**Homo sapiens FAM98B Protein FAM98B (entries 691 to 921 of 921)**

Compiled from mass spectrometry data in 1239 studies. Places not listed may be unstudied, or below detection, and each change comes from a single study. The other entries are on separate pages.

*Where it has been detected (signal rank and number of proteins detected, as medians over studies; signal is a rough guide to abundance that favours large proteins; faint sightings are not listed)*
bronchial epithelial cells [rank 2400 of 4600 (2 studies, 1500 to 3200)]
bronchoalveolar lavage fluid [rank 2400 of 4600 (1 study)]
SW1463 cells [rank 3200 of 8600 (1 study)]
alveolar type 2 epithelial cells [rank 1800 of 2600 (1 study)]
primary hepatocytes [rank 2600 of 5400 (2 studies, 2400 to 2800)]
microglia [rank 3000 of 7200 (1 study)]
Panc 10.05 cells [rank 2600 of 5500 (1 study)]
osteoblasts [rank 3000 of 7100 (1 study)]
valve interstitial cells [rank 3100 of 7600 (1 study)]
thoracic aorta [rank 2900 of 6800 (1 study)]
fibroblasts (Homo sapiens with Murine respirovirus) [rank 3100 of 7300 (1 study)]
rectal cancer [rank 2300 of 4000 (1 study)]
IMR-90 cells [rank 3100 of 7500 (1 study)]
H1975 cells [rank 2000 of 3000 (1 study)]
temporal artery [rank 2400 of 4200 (1 study)]
hippocampus [rank 2400 of 4200 (3 studies, 2000 to 3000)]
A-498 cells [rank 2700 of 5300 (2 studies, 2000 to 3400)]
skeletal muscle [rank 2500 of 4400 (4 studies, 1900 to 2900)]
brown adipocytes [rank 2000 of 3100 (1 study)]
hepatic stellate cells [rank 3000 of 6400 (1 study)]
dental pulp stem cells [rank 2500 of 4400 (1 study)]
bone marrow mesenchymal stem cells [rank 2800 of 5500 (2 studies, 2600 to 3100)]
RCC4 cells [rank 3000 of 6300 (1 study)]
temporal lobe [rank 2300 of 3800 (1 study)]
liver spheroids [rank 2900 of 5900 (1 study)]
aortic valve [rank 2400 of 3800 (1 study)]
muscle-tendon tissue [rank 2100 of 3000 (1 study)]
MCF7 and T47D cells [rank 3300 of 7400 (1 study)]
skull [rank 2800 of 5100 (1 study)]
UPMM3 cells [rank 2200 of 3200 (1 study)]
C3A cells [rank 2300 of 3400 (1 study)]
CA1 region of hippocampus [rank 2800 of 5300 (1 study)]
metastatic pancreatic ductal adenocarcinoma tumor [rank 3300 of 7000 (1 study)]
cultured breast cell line [rank 3300 of 6900 (1 study)]
N/TERT-1 keratinocytes [rank 3300 of 6900 (1 study)]
intestinal organoid monolayers (Homo sapiens with microbial community) [rank 3200 of 6300 (1 study)]
pancreatic stroma [rank 2900 of 5300 (1 study)]
MDA-MB-231-LM2 cells [rank 3000 of 5600 (1 study)]
substantia nigra [rank 2800 of 5000 (2 studies, 2800 to 2900)]
soleus muscle [rank 2400 of 3600 (1 study)]
macrophages [rank 2500 of 3900 (1 study)]
brainstem [rank 2600 of 4000 (1 study)]
Tig120 fibroblasts [rank 2400 of 3500 (1 study)]
bronchial epithelial cells (Homo sapiens with Severe acute respiratory syndrome coronavirus 2) [rank 3000 of 5400 (1 study)]
THP-1 macrophages (Homo sapiens with Vaccinia virus) [rank 3500 of 7200 (1 study)]
pelvis [rank 3000 of 5400 (1 study)]
K029A cells [rank 3300 of 6600 (1 study)]
vertebra bone marrow [rank 3100 of 5400 (1 study)]
bronchial epithelial cells (Homo sapiens with Severe acute respiratory syndrome-related coronavirus) [rank 3100 of 5400 (1 study)]
HaCaT cells (Homo sapiens with Human alphaherpesvirus 1) [rank 3200 of 5800 (1 study)]
hepatocytes [rank 3100 of 5100 (3 studies, 2400 to 3100)]
SW1990 cells [rank 3600 of 7000 (1 study)]
HFF cells infected with parasites (Toxoplasma gondii with Homo sapiens) [rank 2800 of 4000 (1 study)]
synovial membrane [rank 3700 of 7000 (1 study)]
skull bone marrow [rank 2900 of 4300 (1 study)]
HCCLM3 cells [rank 3500 of 5800 (1 study)]
mammary xenograft tumor (Homo sapiens with Mus musculus) [rank 4200 of 8100 (1 study)]
Huh7 cells (Homo sapiens with SARS coronavirus) [rank 3800 of 6500 (1 study)]
MEL202 R625G-DEG cells [rank 4200 of 7900 (1 study)]
sperm [rank 3800 of 6300 (2 studies, 2700 to 4900)]
proximal tubular epithelial cells [rank 3800 of 6400 (1 study)]
HFFF-TERT fibroblasts (Homo sapiens with human cytomegalovirus) [rank 4000 of 5800 (1 study)]

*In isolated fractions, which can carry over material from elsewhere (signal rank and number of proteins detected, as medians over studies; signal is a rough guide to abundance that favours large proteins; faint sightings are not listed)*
BEAS-2B cells, nucleus [rank 80 of 3600 (1 study)]
HEK293 cells, nucleoplasm [rank 170 of 4000 (1 study)]
MDS-L cells, nucleus [rank 240 of 2400 (1 study)]
MIA PaCa-2 cells, membranes [rank 260 of 2300 (1 study)]
U2OS cells, nucleus [rank 320 of 3100 (1 study)]
pancreatic cancer cell lines, nucleus [rank 450 of 2800 (1 study)]
retina, extracellular vesicles [rank 320 of 1300 (1 study)]
HCT116 cells, nucleus [rank 480 of 2300 (1 study)]
SH-SY5Y cells, cell surface [rank 550 of 2300 (1 study)]
hippocampus, RIPA buffer extract [rank 750 of 4200 (1 study)]
KBM-7 cells, chromatin [rank 680 of 3200 (1 study)]
HAP1 cells, nucleus [rank 590 of 2400 (1 study)]
HEK293F cells, sucrose cushion pellet [rank 590 of 2000 (1 study)]
NGP cells, plasma membrane [rank 990 of 5500 (1 study)]
HEK293 cells, chromatin [rank 910 of 4500 (1 study)]
SH-SY5Y cells, plasma membrane [rank 940 of 4600 (1 study)]
kidney organoids, cellular fraction [rank 900 of 4100 (1 study)]
iPSC-derived cardiac fibroblast matrix, decellularized extracellular matrix [rank 1100 of 5700 (1 study)]
PC-3 cells, membranes [rank 1000 of 4600 (1 study)]
HEK293 cells, mitochondria [rank 780 of 2800 (1 study)]
MDA-MB-231 cells, nucleus [rank 1000 of 4600 (1 study)]
kidney organoids, extracellular matrix [rank 900 of 3500 (1 study)]
HEK293F cells, nucleus [rank 1100 of 5100 (1 study)]
iPSC-derived cortical neurons, insoluble fraction [rank 860 of 3200 (1 study)]
HEK293 cells, Sarkosyl-soluble fraction [rank 970 of 3300 (1 study)]
engineered vascular tissue, ECM-enriched extract (guanidine) [rank 1600 of 7800 (1 study)]
IMR-90 cells, soluble fraction [rank 1600 of 7100 (1 study)]
fibroblasts, nucleus (Homo sapiens with Murine respirovirus) [rank 1600 of 6600 (1 study)]
RPE1 cells, chromatin [rank 1400 of 4600 (1 study)]
fibroblasts, nucleus [rank 1700 of 6600 (1 study)]
HEK293F cells, cytoplasm [rank 1600 of 5700 (1 study)]
engineered vascular tissue, soluble extract [rank 2100 of 8100 (1 study)]
cerebral cortex, microvessels [rank 1800 of 6100 (1 study)]

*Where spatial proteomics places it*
nucleus [U2OS cells, NCI-H1568 cells, NCI-H1975 cells, NCI-H2009 cells, NCI-H727 cells, liver, HEK293 cells, SGBS adipocytes, SGBS preadipocytes, THP-1 cells, CFBE41o- cells]

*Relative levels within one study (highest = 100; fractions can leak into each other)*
SUM149PT cells 100, HCC1143 cells 83, T47D cells 83, CAL-51 cells 81, down to HCC1419 cells 47
embryoid bodies 100, induced pluripotent stem cells 75, foreskin fibroblasts 52
KG-1 cells 100, SET-2 cells 91, RS4;11 cells 76, ME-1 cells 73, down to SKM-1 cells 36
RPMI-7951 cells 100, A375 cells 91, SK-MEL-1 cells 90, G-361 cells 74, down to SH-4 cells 27
embryonic stem cells 100, 2102Ep cells 86, foreskin fibroblasts 47
Jurkat cells 100, CAL-33 cells 51, HEK293T cells 49, SK-N-AS cells 44
stromal vascular fraction 100, white adipose tissue 60, adipocytes 49
U2OS cells 100, HEK293T cells 81, HCT116 cells 65, RPE1 cells 47
HuH-1 cells 100, Hep3B cells 95, SNU-387 cells 83, SNU-182 cells 76, down to HuH-6 cells 46
Jurkat cells 100, LPS141 cells 95, NCI-H2030 cells 71, NCI-H1975 cells 71, down to MCF7 cells 50
HPAC cells 100, MIA PaCa-2 cells 79, PANC-1 cells 69, Panc 10.05 cells 55, down to AsPC-1 cells 24
PH5CM-LTb1 cells 100, HuH-1 cells 98, PH5CH-LTm cells 97, Hep3B cells 93, down to Huh-6 cells 45
GIN8 cells 100, GIN28 cells 88, GIN31 cells 84, astrocytes 45
MOLM-16 cells 100, K562 cells 64, NOMO-1 cells 44

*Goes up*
human 22Rv1 prostate cancer cells | PeS-9 (4 µM, 48 h) vs DMSO vehicle | 1.9-fold (n=3)
primary human brain astrocytes cultured from healthy cortical tissue | SARS-CoV-2 infection vs mock | 1.5-fold (n=3)
primary human brain astrocytes cultured from healthy cortical tissue | HIV-1 and SARS-CoV-2 co-infection vs mock | 1.8-fold (n=3)
human Calu-3 cells | SARS-CoV-2 infection (24 h) vs mock | 1.3-fold (n=3)
human cerebral organoids derived from stem cells | day 70 vs day 0 of differentiation | 1.3-fold (n=4)
human neocortex-derived neuroepithelial stem cell cultures | 30 days of differentiation vs undifferentiated stem cells | 1.7-fold (n=3)
human neocortex-derived neuroepithelial stem cell cultures | 60 days of differentiation vs undifferentiated stem cells | 2-fold (n=3)
human neocortex-derived neuroepithelial stem cell cultures | 90 days of differentiation vs undifferentiated stem cells | 1.6-fold (n=3)
embryoid bodies differentiated from human HS980 embryonic stem cells vs human HS980 embryonic stem cells | embryoid body differentiation vs undifferentiated stem cells | 1.3-fold (n=3)
human HCT116 colorectal cancer cells | CSC-enriched spheroids in serum-free 3D culture vs adherent parental cells in serum-containing medium | 2.3-fold (n=3)
human HEK293 cells | MRPS31 knockout vs wild type | 1.7-fold (n=4)
human HEK293T cells | NDUFAF1 knockout vs wild type | 1.7-fold (n=3)
human hematopoietic stem cells cultured ex vivo | day 11 vs day 7 of culture | 1.7-fold (n=4)
immature hepatocytes (day 16 of differentiation) derived from human embryonic stem cells | HNF4A DNA-binding domain deletion vs wild type, at day 16 | quantified only in Day 16 DBD mutant (n=4)
H9 human embryonic stem cells differentiating into induced neurons by NGN2 induction | day 4 vs day 0 of neuronal differentiation | 1.5-fold (n=2)
H9 human embryonic stem cells differentiating into induced neurons by NGN2 induction | day 6 vs day 0 of neuronal differentiation | 1.5-fold (n=2)
H9 human embryonic stem cells differentiating into induced neurons by NGN2 induction | day 8 vs day 0 of neuronal differentiation | 1.6-fold (n=2)
H9 human embryonic stem cells differentiating into induced neurons by NGN2 induction | day 10 vs day 0 of neuronal differentiation | 1.7-fold (n=2); this study has 3 more such comparisons
human induced pluripotent stem cells 201B7 vs human dermal fibroblasts HDF1388 in culture | iPSC 201B7 vs parental dermal fibroblasts | 2.1-fold (n=3)
small extracellular vesicles from the supernatant of human iPSC-derived astrocytes | JC polyomavirus infection (day 14) vs mock infection | 1.8-fold (n=4)
small extracellular vesicles from the supernatant of human iPSC-derived astrocytes | JC polyomavirus infection (day 21) vs mock infection | 1.8-fold (n=4)
small extracellular vesicles from the supernatant of human iPSC-derived astrocytes | JC polyomavirus infection (day 28) vs mock infection | 2.7-fold (n=4)
liver tissue from patients with hepatocellular carcinoma | hepatocellular carcinoma tumor vs adjacent non-tumor tissue | 1.7-fold (n=124)
RIPA-soluble protein fraction of human liver tissue | severe alcohol-related hepatitis vs healthy liver | 1.7-fold (n=11)
RIPA-soluble protein fraction of human liver tissue | alcohol-related cirrhosis vs healthy liver | 1.8-fold (n=11)
human LNCaP prostate cancer cells vs human RWPE-1 benign prostate epithelial cells | LNCaP prostate cancer cells vs benign RWPE-1 cells, both in MEM | 1.5-fold (n=3)
human MCF7 breast cancer cells | STARD7 shRNA knockdown vs control shRNA | 1.5-fold (n=3)
3D neural stem cell spheroids derived from human SBAD2 iPSCs by neural induction vs human SBAD2 induced pluripotent stem cells | day 21 neural stem cells vs day 0 iPSCs | 2.3-fold (n=5)
human PaTu-8902 pancreatic cancer cells | 5 uM brequinar (7 days) vs DMSO | 2-fold (n=3)
formalin-fixed paraffin-embedded soft tissue sarcoma tumours from patients | synovial sarcoma vs undifferentiated pleomorphic sarcoma | 1.7-fold (n=8)
human pluripotent stem cells differentiating into cerebral organoids | 8 days vs 0 min of differentiation | 1.4-fold (n=4)
human SUM159 breast cancer cells | MZ1-resistant vs parental | 1.8-fold (n=4)

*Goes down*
human A375 melanoma cells | riboflavin-deficient vs 1 µM riboflavin medium, 144 h | 1.6-fold (n=5)
primary B cells isolated from human peripheral blood and cultured | EBV infection (2 days) vs uninfected | 1.4-fold (n=3)
primary B cells isolated from human peripheral blood and cultured | EBV infection (4 days) vs uninfected | 1.7-fold (n=3)
primary B cells isolated from human peripheral blood and cultured | EBV infection (7 days) vs uninfected | 1.6-fold (n=3)
primary B cells isolated from human peripheral blood and cultured | EBV infection (14 days) vs uninfected | 1.7-fold (n=3)
primary B cells isolated from human peripheral blood and cultured | EBV infection (28 days) vs uninfected | 1.5-fold (n=3)
human bone marrow-derived mesenchymal stromal cells expanded in culture | adipogenic differentiation (14 days) vs undifferentiated | 2.1-fold (n=5)
human BT-549 breast cancer cells vs human MCF-10A breast epithelial cells | BT-549 triple-negative breast cancer cells vs non-tumorigenic MCF-10A cells | 1.8-fold (n=9)
human CRL-1620 brain cancer cells | Plasmax vs DMEM culture medium | quantified only in DMEM (n=3)
adipocytes differentiated in culture from stromal vascular fraction cells of human subcutaneous adipose tissue | rosiglitazone vs solvent control | 1.6-fold (n=7)
frontal cortex tissue homogenates from human donors | Alzheimer's disease (Braak 4-6) vs non-demented controls (Braak 0-3) | 1.7-fold (n=30)
frontal cortex tissue homogenates from human donors | cerebral amyloid angiopathy vs non-demented controls (Braak 0-3) | 1.6-fold (n=5)
human HaCaT keratinocyte cells transduced with lentiviral shRNA | filaggrin shRNA knockdown vs scrambled shRNA control | 1.8-fold (n=4)
human HEK293T cells | cysteine-free medium vs complete medium (24 h) | 1.7-fold (n=4)
human IMR-32 neuroblastoma cells stably transduced with shRNA lentivirus | PHLDA1 silencing vs control shRNA | 4.4-fold (n=5)
human iPSC-derived cardiomyocytes | day 60 vs day 5 of maturation, cTnC D65A mutant | 1.5-fold (n=3)
human Ff-I01 iPSCs differentiated into hepatocyte-like cells in 2D culture | day 13 of differentiation vs day 0 iPSCs | 1.8-fold (n=3)
human Ff-I01 iPSCs differentiated into hepatocyte-like cells in 2D culture | day 17 of differentiation vs day 0 iPSCs | 2.8-fold (n=2)
human Ff-I01 iPSCs differentiated into hepatocyte-like cells in 2D culture | day 21 of differentiation vs day 0 iPSCs | 2.2-fold (n=3)
monocyte-derived myeloid cells from healthy human blood donors vs monocytes from healthy human blood donors | M1 macrophages vs monocytes | 1.9-fold (n=3)
monocyte-derived myeloid cells from healthy human blood donors vs monocytes from healthy human blood donors | M2 macrophages vs monocytes | 2.1-fold (n=3)
human MCF10A cells | TGF-β1 (10 days) vs untreated | 1.3-fold (n=2)
human MDA-MB-231 triple-negative breast cancer cells | cisplatin-resistant vs cisplatin-sensitive | 1.6-fold (n=3)
human MDA-MB-231 breast cancer cells | palbociclib (7 days) vs DMSO, in serum-containing medium | 1.5-fold (n=2)
human MDA-MB-231 breast cancer cells | palbociclib (7 days) vs DMSO, serum-free medium for the last 24 h | 1.5-fold (n=3)
human MDA-MB-231 breast cancer cells vs human MCF-10A breast epithelial cells | MDA-MB-231 triple-negative breast cancer cells vs non-tumorigenic MCF-10A cells | 1.9-fold (n=9)
WHO grade I meningioma tumour tissue from patients | formalin-fixed paraffin-embedded vs fresh frozen preservation | 1.6-fold (n=8)
primary human myotubes differentiated in culture from skeletal muscle myoblasts in serum-free medium | IGF1 supplementation vs none, day 3 of differentiation | 1.5-fold (n=4)
primary human myotubes differentiated in culture from skeletal muscle myoblasts in serum-free medium | day 10 vs day 1 of differentiation, with IGF1 | 1.7-fold (n=4)
pancreatic cells differentiated in vitro from human embryonic stem cell line HUES8 | day 59 duct-like organoids vs day 13 pancreatic progenitors | 1.4-fold (n=3)
human RPE1 cells arrested in G1 with palbociclib | palbociclib alone (enlarged) vs palbociclib plus Torin1 for 6 days | 1.4-fold (n=3)
human RPE1 cells arrested in G1 with palbociclib | enlarged cells vs contact-inhibited cells, both in palbociclib for 6 days | 1.4-fold (n=3)
culture supernatant of human THP-1 cells | TNF plus cycloheximide (24 h) vs before treatment | 2.1-fold (n=4)
human WI-38 fibroblast cells | aging vs control | 1.4-fold

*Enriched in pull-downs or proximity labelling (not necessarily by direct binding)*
anti-FLAG pull-downs from human 293 cells transfected with FLAG-AK2 vs anti-FLAG pull-downs from human 293 cells transfected with empty vector | FLAG-AK2 pull-down vs empty vector pull-down, both SDA crosslinked in cells | 2.5-fold (n=3)
anti-HA pull-downs from cultured human cells | NDUFAF5-HA pull-down vs mock | quantified only in NDUFAF5-HA (n=5)
streptavidin pull-downs of biotinylated proteins from fixed human cultured cells | XIST RNA FISH+ labeling vs control | 2.4-fold (n=3)
streptavidin pull-downs from human cultured cells expressing BirA*-Flag fusions | PHB2-BirA*-Flag pull-down vs BirA*-Flag alone | 3.3-fold (n=3)
streptavidin bead pull-downs from lysates of differentiated human KM571 muscle cells | LNA phosphorothioate SSO pull-down vs beads alone | quantified only in LNA SSO (n=3)
streptavidin bead pull-downs from lysates of differentiated human KM571 muscle cells | tcDNA phosphorothioate SSO pull-down vs beads alone | quantified only in tcDNA SSO (n=3)
streptavidin bead pull-downs from lysates of differentiated human KM571 muscle cells | tcDNA TSB-C1 pull-down vs beads alone | quantified only in tcDNA TSB-C1 (n=3)
streptavidin bead pull-downs from lysates of differentiated human KM571 muscle cells | tcDNA TSB-T3 pull-down vs beads alone | quantified only in tcDNA TSB-T3 (n=3)
anti-FLAG pull-downs from human HEK Flp-In T-REx 293 cells | N-terminally FLAG-HA-tagged FAM98B pull-down vs parental cells without construct | 70-fold (n=3)
anti-FLAG pull-downs from human HEK Flp-In T-REx 293 cells | C-terminally FLAG-HA-tagged FAM98B pull-down vs parental cells without construct | 56-fold (n=3)
streptavidin pull-downs of biotinylated nuclear proteins from human HCT116 cells | RBM42-APEX2 pull-down vs parental control without APEX2, untreated | 2.4-fold (n=3)
streptavidin pull-downs of biotinylated nuclear proteins from human HCT116 cells | RBM42-APEX2 pull-down vs parental control without APEX2, both etoposide-treated | 3-fold (n=3)
anti-FLAG immunoprecipitates from human HEK293 cells expressing FLAG-PYROXD1 vs anti-FLAG immunoprecipitates from human HEK293 cells (parental) | FLAG-PYROXD1 pull-down vs parental control, without NADP+ | 13-fold (n=3)
pull-downs with recombinant AMP-Rlig1 from lysates of human HEK293 Rlig1-knockout cells vs pull-downs with beads alone from lysates of human HEK293 Rlig1-knockout cells | AMP-Rlig1 pull-down vs bead control, menadione-treated cells | 4.5-fold (n=3)
StrepII pull-downs from human HEK293T cells | StrepII-GIGYF2 pull-down with RNase A vs mock transfection beads | 2.7-fold (n=3)
anti-dsRNA antibody pull-downs from RNase T1-treated human HEK293T cell lysate | K1 anti-dsRNA antibody pull-down vs control, after RNase T1 treatment | 16-fold (n=4)
WEL028 probe streptavidin pull-downs from human HL-60 cells differentiated towards macrophages with PMA (16 nM, 48 h) | WEL028 (1 µM, 48 h) probe pull-down vs DMSO vehicle, FES S700C knock-in | quantified only in S700C WEL028 (n=3)
GFP-Trap pull-downs from human hTERT-RPE1 cells stably expressing GFP-WDFY2 vs GFP-Trap pull-downs from human hTERT-RPE1 cells stably expressing GFP | GFP-WDFY2 pull-down vs GFP alone | quantified only in GFP-WDFY2 (n=3)
anti-TBX5 pull-downs from nuclear extracts of human iPSC-derived cardiac progenitors | anti-TBX5 pull-down vs control | quantified only in TBX5 (n=3)
anti-GFP pull-downs from human iPSC-derived neurons | wild-type FUS-eGFP pull-down vs untargeted control pull-down | 2.1-fold (n=3)
anti-Flag BAR pull-downs from human MCF7-Tet-Off cells with inducible ERα-Flag | ERα-Flag BAR without doxycycline vs with doxycycline (ERα-Flag silenced) | 2.5-fold (n=3)
BAR pull-downs from human MCF7 cells | ERα BAR vs no-primary-antibody control | quantified only in ERα BAR (n=3)
RIME pull-downs from human MCF-7 cells | ERα pull-down vs IgG, both dTRIM24-treated | 2-fold (n=4)
RIME pull-downs from human MCF7 cells | anti-ER pull-down vs rabbit IgG, both Nutlin-treated | 2.1-fold (n=4)
immunoprecipitates from human MV4-11 acute myeloid leukemia cells | anti-USP15 IP vs IgG IP, both after mitomycin C | 2.9-fold (n=3)
RNA pull-downs from differentiated primary human skeletal muscle myotubes | TMEM9B-AS1 RNA pull-down vs negative control RNA pull-down | 7.6-fold (n=3)
anti-RFP pull-downs from human SH-SY5Y cells expressing ORF57::mCherry vs anti-RFP pull-downs from human SH-SY5Y cells expressing mCherry | ORF57::mCherry pull-down vs mCherry alone, untreated | 2-fold (n=4)
anti-RFP pull-downs from human SH-SY5Y cells expressing ORF57::mCherry vs anti-RFP pull-downs from human SH-SY5Y cells expressing mCherry | ORF57::mCherry pull-down vs mCherry alone, both with 300 µM sodium arsenite for 90 min | 2.3-fold (n=4)
streptavidin-type (NeutrAvidin) enrichment of probe-labelled proteins from human SJSA-1 cells | OB-b3 probe vs parent compound OB-b alone | quantified only in probe (n=4)
nucleic acid affinity pull-downs from lysates of human THP-1 cells | poly(I:C) vs poly(C) | 10-fold (n=4)
nucleic acid affinity pull-downs from lysates of human THP-1 cells | double-stranded ISD vs single-stranded ISD DNA | quantified only in dsISD DNA (n=3)
nucleic acid affinity pull-downs from lysates of human THP-1 cells | 5' triphosphate ssRNA vs 5' hydroxyl ssRNA | 8.7-fold (n=3)
streptavidin pull-downs from human U2OS Flp-In T-REx cells expressing TurboID fusions, induced with tetracycline for 24 h | TurboID-TAp53β pull-down vs TurboID alone | quantified only in TAp53β (n=3)
streptavidin pull-downs from human U2OS Flp-In T-REx cells expressing TurboID fusions, induced with tetracycline for 24 h | TurboID-Δ133p53β pull-down vs TurboID alone | quantified only in Δ133p53β (n=3)
streptavidin pull-downs from human U2OS Flp-In T-REx cells expressing TurboID fusions, induced with tetracycline for 24 h | TurboID-Δ40p53α pull-down vs TurboID alone | quantified only in Δ40p53α (n=3)
RIME chromatin pull-downs from human VCaP cells | AR pull-down vs normal rabbit serum control pull-down, both with DHT for 2 h | quantified only in AR DMSO DHT (n=3)

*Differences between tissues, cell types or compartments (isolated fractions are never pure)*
Homo sapiens | embryonal carcinoma cells vs foreskin fibroblasts | 1.9-fold higher (n=3)
Homo sapiens A549 cells | late vs early endosomes, infected without amphotericin B | 1.7-fold lower (n=3)
Homo sapiens | primary adipocytes vs stromal vascular fraction | 1.9-fold lower (n=7)
Homo sapiens cultured cells | nucleus vs cytoplasm in mock-infected cells | 1.5-fold higher (n=4)
Homo sapiens | embryonic stem cells vs foreskin fibroblasts | 2.2-fold higher (n=3)
Homo sapiens | fibroblasts vs iPSCs | 1.4-fold lower (n=3)
Homo sapiens HEK293F cells | nuclear fraction vs cytoplasmic fraction | 1.8-fold higher (n=4)
extracellular vesicles from conditioned medium of human Jurkat cells | 100,000 g pellet vs 10,000 g pellet | 1.7-fold lower (n=3)
Homo sapiens | KURAMOCHI vs NIHOVCAR3 cells | 1.9-fold lower (n=6)
Homo sapiens | KURAMOCHI vs CAOV3 cells | 1.7-fold lower (n=6)
extracellular vesicles from human MDA-MB-231 breast cancer cells | MoVes vs small EVs | 2.9-fold lower (n=3)
Homo sapiens | monocytes vs CD8+ T cells | 2.2-fold lower (n=4)
human neural stem cells | nucleus vs whole cell input | 1.7-fold higher (n=4)
human neural stem cells | nucleus vs cytosol | 1.9-fold higher (n=4)
Homo sapiens | stroma vs tumor epithelium | 1.8-fold lower (n=15)
Homo sapiens | RKO cells vs iPSCs | 1.4-fold lower (n=3)
Homo sapiens | SCC-25 cells vs HSC-6 cells | 2-fold higher (n=3)
Homo sapiens | type 2 vs type 1 fibres, before training | 2.2-fold lower (n=4)
Homo sapiens | whole adipose tissue vs stromal vascular fraction | 1.6-fold lower (n=7)